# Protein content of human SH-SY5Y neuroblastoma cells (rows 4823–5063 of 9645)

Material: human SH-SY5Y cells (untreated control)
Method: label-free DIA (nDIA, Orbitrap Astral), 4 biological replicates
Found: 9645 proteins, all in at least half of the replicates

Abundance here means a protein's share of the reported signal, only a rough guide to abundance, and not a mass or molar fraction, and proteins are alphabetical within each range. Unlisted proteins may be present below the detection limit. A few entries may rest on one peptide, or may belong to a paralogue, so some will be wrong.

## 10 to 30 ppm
{"Gene": "ABAT", "Protein name": "4-aminobutyrate aminotransferase, mitochondrial"}
{"Gene": "ABCC4", "Protein name": "ATP-binding cassette sub-family C member 4"}
{"Gene": "ADPRM", "Protein name": "Manganese-dependent ADP-ribose/CDP-alcohol diphosphatase"}
{"Gene": "AFAP1", "Protein name": "Actin filament-associated protein 1"}
{"Gene": "AGTPBP1", "Protein name": "Cytosolic carboxypeptidase 1"}
{"Gene": "AHCYL2", "Protein name": "Adenosylhomocysteinase 3"}
{"Gene": "ALMS1", "Protein name": "Centrosome-associated protein ALMS1"}
{"Gene": "AMMECR1", "Protein name": "Nuclear protein AMMECR1"}
{"Gene": "AP4S1", "Protein name": "AP-4 complex subunit sigma-1"}
{"Gene": "APH1A", "Protein name": "Gamma-secretase subunit APH-1A"}
{"Gene": "ARHGAP5", "Protein name": "Rho GTPase-activating protein 5"}
{"Gene": "ARHGEF12", "Protein name": "Rho guanine nucleotide exchange factor 12"}
{"Gene": "ARID3B", "Protein name": "AT-rich interactive domain-containing protein 3B"}
{"Gene": "ARMC9", "Protein name": "LisH domain-containing protein ARMC9"}
{"Gene": "ARPIN", "Protein name": "Arpin"}
{"Gene": "ASAP2", "Protein name": "Arf-GAP with SH3 domain, ANK repeat and PH domain-containing protein 2"}
{"Gene": "ASCC1", "Protein name": "Activating signal cointegrator 1 complex subunit 1"}
{"Gene": "ATE1", "Protein name": "Arginyl-tRNA--protein transferase 1"}
{"Gene": "ATG101", "Protein name": "Autophagy-related protein 101"}
{"Gene": "ATP2C1", "Protein name": "Calcium-transporting ATPase type 2C member 1"}
{"Gene": "ATP6V1G2", "Protein name": "V-type proton ATPase subunit G 2"}
{"Gene": "AVEN", "Protein name": "Cell death regulator Aven"}
{"Gene": "BAG3", "Protein name": "BAG family molecular chaperone regulator 3"}
{"Gene": "BRAP", "Protein name": "BRCA1-associated protein"}
{"Gene": "BRD9", "Protein name": "Bromodomain-containing protein 9"}
{"Gene": "BRWD1", "Protein name": "Bromodomain and WD repeat-containing protein 1"}
{"Gene": "BUB1B", "Protein name": "Mitotic checkpoint serine/threonine-protein kinase BUB1 beta"}
{"Gene": "CAMKK2", "Protein name": "Calcium/calmodulin-dependent protein kinase kinase 2"}
{"Gene": "CAMSAP3", "Protein name": "Calmodulin-regulated spectrin-associated protein 3"}
{"Gene": "CBLB", "Protein name": "E3 ubiquitin-protein ligase CBL-B"}
{"Gene": "CCDC185", "Protein name": "Coiled-coil domain-containing protein 185"}
{"Gene": "CCNA2", "Protein name": "Cyclin-A2"}
{"Gene": "CDK13", "Protein name": "Cyclin-dependent kinase 13"}
{"Gene": "CHST14", "Protein name": "Carbohydrate sulfotransferase 14"}
{"Gene": "CHSY1", "Protein name": "Chondroitin sulfate synthase 1"}
{"Gene": "CNOT4", "Protein name": "CCR4-NOT transcription complex subunit 4"}
{"Gene": "CNTFR", "Protein name": "Ciliary neurotrophic factor receptor subunit alpha"}
{"Gene": "COMMD5", "Protein name": "COMM domain-containing protein 5"}
{"Gene": "COPRS", "Protein name": "Coordinator of PRMT5 and differentiation stimulator"}
{"Gene": "COQ3", "Protein name": "Ubiquinone biosynthesis O-methyltransferase, mitochondrial"}
{"Gene": "COX16", "Protein name": "Cytochrome c oxidase assembly protein COX16 homolog, mitochondrial"}
{"Gene": "CRADD", "Protein name": "Death domain-containing protein CRADD"}
{"Gene": "CRTC1", "Protein name": "CREB-regulated transcription coactivator 1"}
{"Gene": "CYB561", "Protein name": "Transmembrane ascorbate-dependent reductase CYB561"}
{"Gene": "DDX59", "Protein name": "Probable ATP-dependent RNA helicase DDX59"}
{"Gene": "DENND10", "Protein name": "DENN domain-containing protein 10"}
{"Gene": "DHRS4", "Protein name": "Dehydrogenase/reductase SDR family member 4"}
{"Gene": "DHX33", "Protein name": "ATP-dependent RNA helicase DHX33"}
{"Gene": "DIP2A", "Protein name": "Disco-interacting protein 2 homolog A"}
{"Gene": "DKK1", "Protein name": "Dickkopf-related protein 1"}
{"Gene": "DMAC2L", "Protein name": "ATP synthase subunit s, mitochondrial"}
{"Gene": "DNAJC21", "Protein name": "DnaJ homolog subfamily C member 21"}
{"Gene": "DNAL4", "Protein name": "Dynein axonemal light chain 4"}
{"Gene": "DOCK11", "Protein name": "Dedicator of cytokinesis protein 11"}
{"Gene": "DPY19L3", "Protein name": "Protein C-mannosyl-transferase DPY19L3"}
{"Gene": "ELF2", "Protein name": "ETS-related transcription factor Elf-2"}
{"Gene": "ERAP1", "Protein name": "Endoplasmic reticulum aminopeptidase 1"}
{"Gene": "ETFDH", "Protein name": "Electron transfer flavoprotein-ubiquinone oxidoreductase, mitochondrial"}
{"Gene": "EVL", "Protein name": "Ena/VASP-like protein"}
{"Gene": "FAM234A", "Protein name": "Protein FAM234A"}
{"Gene": "FAM32A", "Protein name": "Protein FAM32A"}
{"Gene": "FBXO30", "Protein name": "F-box only protein 30"}
{"Gene": "FIG4", "Protein name": "Polyphosphoinositide phosphatase"}
{"Gene": "FXYD6", "Protein name": "FXYD domain-containing ion transport regulator 6"}
{"Gene": "GALE", "Protein name": "UDP-glucose 4-epimerase"}
{"Gene": "GCFC2", "Protein name": "Intron Large complex component GCFC2"}
{"Gene": "GFOD2", "Protein name": "Glucose-fructose oxidoreductase domain-containing protein 2"}
{"Gene": "GID8", "Protein name": "Glucose-induced degradation protein 8 homolog"}
{"Gene": "GLP2R", "Protein name": "Glucagon-like peptide 2 receptor"}
{"Gene": "GOLGA5", "Protein name": "Golgin subfamily A member 5"}
{"Gene": "GOLM1", "Protein name": "Golgi membrane protein 1"}
{"Gene": "GON4L", "Protein name": "GON-4-like protein"}
{"Gene": "GPATCH8", "Protein name": "G patch domain-containing protein 8"}
{"Gene": "GULP1", "Protein name": "PTB domain-containing engulfment adapter protein 1"}
{"Gene": "GXYLT1", "Protein name": "Glucoside xylosyltransferase 1"}
{"Gene": "HEATR5B", "Protein name": "HEAT repeat-containing protein 5B"}
{"Gene": "HMGN2", "Protein name": "Non-histone chromosomal protein HMG-17"}
{"Gene": "HS2ST1", "Protein name": "Heparan sulfate 2-O-sulfotransferase 1"}
{"Gene": "INO80C", "Protein name": "INO80 complex subunit C"}
{"Gene": "INPP4A", "Protein name": "Inositol polyphosphate-4-phosphatase type I A"}
{"Gene": "IPO13", "Protein name": "Importin-13"}
{"Gene": "ITCH", "Protein name": "E3 ubiquitin-protein ligase Itchy homolog"}
{"Gene": "ITPK1", "Protein name": "Inositol-tetrakisphosphate 1-kinase"}
{"Gene": "ITPR2", "Protein name": "Inositol 1,4,5-trisphosphate-gated calcium channel ITPR2"}
{"Gene": "ITPR3", "Protein name": "Inositol 1,4,5-trisphosphate-gated calcium channel ITPR3"}
{"Gene": "ITPRID2", "Protein name": "Protein ITPRID2"}
{"Gene": "JUND", "Protein name": "Transcription factor JunD"}
{"Gene": "KANSL1", "Protein name": "KAT8 regulatory NSL complex subunit 1"}
{"Gene": "KDELR2", "Protein name": "ER lumen protein-retaining receptor 2"}
{"Gene": "KIF13A", "Protein name": "Kinesin-like protein KIF13A"}
{"Gene": "KLHL9", "Protein name": "Kelch-like protein 9"}
{"Gene": "KNSTRN", "Protein name": "Small kinetochore-associated protein"}
{"Gene": "LAGE3", "Protein name": "EKC/KEOPS complex subunit LAGE3"}
{"Gene": "LATS1", "Protein name": "Serine/threonine-protein kinase LATS1"}
{"Gene": "LDLR", "Protein name": "Low-density lipoprotein receptor"}
{"Gene": "LETMD1", "Protein name": "LETM1 domain-containing protein 1"}
{"Gene": "LIMD1", "Protein name": "LIM domain-containing protein 1"}
{"Gene": "LLPH", "Protein name": "Protein LLP homolog"}
{"Gene": "LMF2", "Protein name": "Lipase maturation factor 2"}
{"Gene": "LPGAT1", "Protein name": "Acyl-CoA:lysophosphatidylglycerol acyltransferase 1"}
{"Gene": "LRRC58", "Protein name": "Leucine-rich repeat-containing protein 58"}
{"Gene": "MAN2B1", "Protein name": "Lysosomal alpha-mannosidase"}
{"Gene": "MAOB", "Protein name": "Amine oxidase [flavin-containing] B"}
{"Gene": "MAP1LC3A", "Protein name": "Microtubule-associated protein 1 light chain 3 alpha"}
{"Gene": "MAP2K4", "Protein name": "Dual specificity mitogen-activated protein kinase kinase 4"}
{"Gene": "MAP2K7", "Protein name": "Dual specificity mitogen-activated protein kinase kinase 7"}
{"Gene": "MAP3K7", "Protein name": "Mitogen-activated protein kinase kinase kinase 7"}
{"Gene": "MBOAT2", "Protein name": "Membrane-bound glycerophospholipid O-acyltransferase 2"}
{"Gene": "MBTD1", "Protein name": "MBT domain-containing protein 1"}
{"Gene": "MED25", "Protein name": "Mediator of RNA polymerase II transcription subunit 25"}
{"Gene": "MED8", "Protein name": "Mediator of RNA polymerase II transcription subunit 8"}
{"Gene": "MEX3D", "Protein name": "RNA-binding protein MEX3D"}
{"Gene": "MIS12", "Protein name": "Protein MIS12 homolog"}
{"Gene": "MLST8", "Protein name": "Target of rapamycin complex subunit LST8"}
{"Gene": "MPC2", "Protein name": "Mitochondrial pyruvate carrier 2"}
{"Gene": "MRPL55", "Protein name": "Large ribosomal subunit protein mL55"}
{"Gene": "MTARC1", "Protein name": "Mitochondrial amidoxime-reducing component 1"}
{"Gene": "MTG1", "Protein name": "Mitochondrial ribosome-associated GTPase 1"}
{"Gene": "MTHFS", "Protein name": "5-formyltetrahydrofolate cyclo-ligase"}
{"Gene": "MTHFSD", "Protein name": "Methenyltetrahydrofolate synthase domain-containing protein"}
{"Gene": "MTMR1", "Protein name": "Phosphatidylinositol-3-phosphate phosphatase MTMR1"}
{"Gene": "MXRA7", "Protein name": "Matrix-remodeling-associated protein 7"}
{"Gene": "MYO5A", "Protein name": "Unconventional myosin-Va"}
{"Gene": "NAA35", "Protein name": "N-alpha-acetyltransferase 35, NatC auxiliary subunit"}
{"Gene": "NBEA", "Protein name": "Neurobeachin"}
{"Gene": "NCEH1", "Protein name": "Neutral cholesterol ester hydrolase 1"}
{"Gene": "NCOA6", "Protein name": "Nuclear receptor coactivator 6"}
{"Gene": "NECTIN2", "Protein name": "Nectin-2"}
{"Gene": "NEDD1", "Protein name": "Protein NEDD1"}
{"Gene": "NFRKB", "Protein name": "Nuclear factor related to kappa-B-binding protein"}
{"Gene": "NGLY1", "Protein name": "Peptide-N(4)-(N-acetyl-beta-glucosaminyl)asparagine amidase"}
{"Gene": "NISCH", "Protein name": "Nischarin"}
{"Gene": "NME3", "Protein name": "Nucleoside diphosphate kinase 3"}
{"Gene": "NMNAT1", "Protein name": "Nicotinamide/nicotinic acid mononucleotide adenylyltransferase 1"}
{"Gene": "NOM1", "Protein name": "Nucleolar MIF4G domain-containing protein 1"}
{"Gene": "NR2C2AP", "Protein name": "Nuclear receptor 2C2-associated protein"}
{"Gene": "NSRP1", "Protein name": "Nuclear speckle splicing regulatory protein 1"}
{"Gene": "NSUN6", "Protein name": "tRNA (cytosine(72)-C(5))-methyltransferase NSUN6"}
{"Gene": "NT5C3B", "Protein name": "7-methylguanosine phosphate-specific 5'-nucleotidase"}
{"Gene": "NUDT12", "Protein name": "NAD-capped RNA hydrolase NUDT12"}
{"Gene": "ODR4", "Protein name": "Protein odr-4 homolog"}
{"Gene": "OSTM1", "Protein name": "Osteopetrosis-associated transmembrane protein 1"}
{"Gene": "PAIP2", "Protein name": "Polyadenylate-binding protein-interacting protein 2"}
{"Gene": "PAPOLG", "Protein name": "Poly(A) polymerase gamma"}
{"Gene": "PARL", "Protein name": "Presenilin-associated rhomboid-like protein, mitochondrial"}
{"Gene": "PARP16", "Protein name": "Protein mono-ADP-ribosyltransferase PARP16"}
{"Gene": "PCGF2", "Protein name": "Polycomb group RING finger protein 2"}
{"Gene": "PHKA2", "Protein name": "Phosphorylase b kinase regulatory subunit alpha, liver isoform"}
{"Gene": "PHKG2", "Protein name": "Phosphorylase b kinase gamma catalytic chain, liver/testis isoform"}
{"Gene": "PIGU", "Protein name": "GPI-anchor transamidase component PIGU"}
{"Gene": "PINX1", "Protein name": "PIN2/TERF1-interacting telomerase inhibitor 1"}
{"Gene": "PIP4K2A", "Protein name": "Phosphatidylinositol 5-phosphate 4-kinase type-2 alpha"}
{"Gene": "PKNOX2", "Protein name": "Homeobox protein PKNOX2"}
{"Gene": "PM20D2", "Protein name": "Xaa-Arg dipeptidase"}
{"Gene": "POLB", "Protein name": "DNA polymerase beta"}
{"Gene": "POLR2D", "Protein name": "DNA-directed RNA polymerase II subunit RPB4"}
{"Gene": "POLR2M", "Protein name": "DNA-directed RNA polymerase II subunit GRINL1A"}
{"Gene": "POLR3B", "Protein name": "DNA-directed RNA polymerase III subunit RPC2"}
{"Gene": "PRAMEF17", "Protein name": "PRAME family member 17"}
{"Gene": "PREPL", "Protein name": "Prolyl endopeptidase-like"}
{"Gene": "PRKD2", "Protein name": "Serine/threonine-protein kinase D2"}
{"Gene": "PRPF39", "Protein name": "Pre-mRNA-processing factor 39"}
{"Gene": "RAB11FIP1", "Protein name": "Rab11 family-interacting protein 1"}
{"Gene": "RAB33A", "Protein name": "Ras-related protein Rab-33A"}
{"Gene": "RABGAP1L", "Protein name": "Rab GTPase-activating protein 1-like"}
{"Gene": "RCOR2", "Protein name": "REST corepressor 2"}
{"Gene": "RNF113A", "Protein name": "E3 ubiquitin-protein ligase RNF113A"}
{"Gene": "RNF5", "Protein name": "E3 ubiquitin-protein ligase RNF5"}
{"Gene": "RSL24D1", "Protein name": "Probable ribosome biogenesis protein RLP24"}
{"Gene": "RTN4IP1", "Protein name": "NAD(P)H oxidoreductase RTN4IP1, mitochondrial"}
{"Gene": "SAP30", "Protein name": "Histone deacetylase complex subunit SAP30"}
{"Gene": "SAPCD2", "Protein name": "Suppressor APC domain-containing protein 2"}
{"Gene": "SCARF2", "Protein name": "Scavenger receptor class F member 2"}
{"Gene": "SCD5", "Protein name": "Stearoyl-CoA desaturase 5"}
{"Gene": "SCG3", "Protein name": "Secretogranin-3"}
{"Gene": "SELENOK", "Protein name": "Selenoprotein K"}
{"Gene": "SGSH", "Protein name": "N-sulphoglucosamine sulphohydrolase"}
{"Gene": "SH3BP1", "Protein name": "SH3 domain-binding protein 1"}
{"Gene": "SHARPIN", "Protein name": "Sharpin"}
{"Gene": "SIL1", "Protein name": "Nucleotide exchange factor SIL1"}
{"Gene": "SIPA1L1", "Protein name": "Signal-induced proliferation-associated 1-like protein 1"}
{"Gene": "SIRT1", "Protein name": "NAD-dependent protein deacetylase sirtuin-1"}
{"Gene": "SIRT3", "Protein name": "NAD-dependent protein deacetylase sirtuin-3, mitochondrial"}
{"Gene": "SKA3", "Protein name": "Spindle and kinetochore-associated protein 3"}
{"Gene": "SLC12A4", "Protein name": "Solute carrier family 12 member 4"}
{"Gene": "SLC12A9", "Protein name": "Solute carrier family 12 member 9"}
{"Gene": "SLC30A5", "Protein name": "Proton-coupled zinc antiporter SLC30A5"}
{"Gene": "SLC33A1", "Protein name": "Acetyl-coenzyme A transporter 1"}
{"Gene": "SLC5A6", "Protein name": "Sodium-dependent multivitamin transporter"}
{"Gene": "SMARCAL1", "Protein name": "SWI/SNF-related matrix-associated actin-dependent regulator of chromatin subfamily A-like protein 1"}
{"Gene": "SMG5", "Protein name": "Nonsense-mediated mRNA decay factor SMG5"}
{"Gene": "SMN1", "Protein name": "Survival motor neuron protein"}
{"Gene": "SNAP25", "Protein name": "Synaptosomal-associated protein 25"}
{"Gene": "SPRED1", "Protein name": "Sprouty-related, EVH1 domain-containing protein 1"}
{"Gene": "SQLE", "Protein name": "Squalene monooxygenase"}
{"Gene": "STRA6", "Protein name": "Receptor for retinol uptake STRA6"}
{"Gene": "STX17", "Protein name": "Syntaxin-17"}
{"Gene": "STX6", "Protein name": "Syntaxin-6"}
{"Gene": "SUFU", "Protein name": "Suppressor of fused homolog"}
{"Gene": "SVIP", "Protein name": "Small VCP/p97-interacting protein"}
{"Gene": "SYNGR1", "Protein name": "Synaptogyrin-1"}
{"Gene": "TAF6", "Protein name": "Transcription initiation factor TFIID subunit 6"}
{"Gene": "TAOK2", "Protein name": "Serine/threonine-protein kinase TAO2"}
{"Gene": "TAX1BP1", "Protein name": "Tax1-binding protein 1"}
{"Gene": "TBCEL", "Protein name": "Tubulin-specific chaperone cofactor E-like protein"}
{"Gene": "TCF4", "Protein name": "Transcription factor 4"}
{"Gene": "TDRD15", "Protein name": "Tudor domain-containing protein 15"}
{"Gene": "TENM4", "Protein name": "Teneurin-4"}
{"Gene": "TIMM22", "Protein name": "Mitochondrial import inner membrane translocase subunit Tim22"}
{"Gene": "TJAP1", "Protein name": "Tight junction-associated protein 1"}
{"Gene": "TMEM126B", "Protein name": "Complex I assembly factor TMEM126B, mitochondrial"}
{"Gene": "TMEM164", "Protein name": "Transmembrane protein 164"}
{"Gene": "TMEM177", "Protein name": "Transmembrane protein 177"}
{"Gene": "TMEM87B", "Protein name": "Transmembrane protein 87B"}
{"Gene": "TOM1", "Protein name": "Target of Myb1 membrane trafficking protein"}
{"Gene": "TOP3A", "Protein name": "DNA topoisomerase 3-alpha"}
{"Gene": "TOX4", "Protein name": "TOX high mobility group box family member 4"}
{"Gene": "TRAPPC8", "Protein name": "Trafficking protein particle complex subunit 8"}
{"Gene": "TRIM27", "Protein name": "Zinc finger protein RFP"}
{"Gene": "TRIM46", "Protein name": "Tripartite motif-containing protein 46"}
{"Gene": "TRMT11", "Protein name": "tRNA (guanine(10)-N(2))-methyltransferase TRMT11"}
{"Gene": "TRMT61B", "Protein name": "tRNA (adenine(58)-N(1))-methyltransferase, mitochondrial"}
{"Gene": "TSC22D3", "Protein name": "TSC22 domain family protein 3"}
{"Gene": "TSEN54", "Protein name": "tRNA-splicing endonuclease subunit Sen54"}
{"Gene": "TTC39C", "Protein name": "Tetratricopeptide repeat protein 39C"}
{"Gene": "UBL7", "Protein name": "Ubiquitin-like protein 7"}
{"Gene": "UBR2", "Protein name": "E3 ubiquitin-protein ligase UBR2"}
{"Gene": "UQCC6", "Protein name": "Ubiquinol-cytochrome c reductase complex assembly factor 6"}
{"Gene": "VPS37B", "Protein name": "Vacuolar protein sorting-associated protein 37B"}
{"Gene": "VPS41", "Protein name": "Vacuolar protein sorting-associated protein 41 homolog"}
{"Gene": "VPS72", "Protein name": "Vacuolar protein sorting-associated protein 72 homolog"}
{"Gene": "WASHC3", "Protein name": "WASH complex subunit 3"}
{"Gene": "WDR13", "Protein name": "WD repeat-containing protein 13"}
{"Gene": "WEE1", "Protein name": "Wee1-like protein kinase"}
{"Gene": "ZCCHC10", "Protein name": "Zinc finger CCHC domain-containing protein 10"}
{"Gene": "ZDHHC13", "Protein name": "Palmitoyltransferase ZDHHC13"}
{"Gene": "ZFAND1", "Protein name": "AN1-type zinc finger protein 1"}
{"Gene": "ZFHX3", "Protein name": "Zinc finger homeobox protein 3"}
{"Gene": "ZNF22", "Protein name": "Zinc finger protein 22"}
{"Gene": "ZNF316", "Protein name": "Zinc finger protein 316"}
{"Gene": "ZNF800", "Protein name": "Zinc finger protein 800"}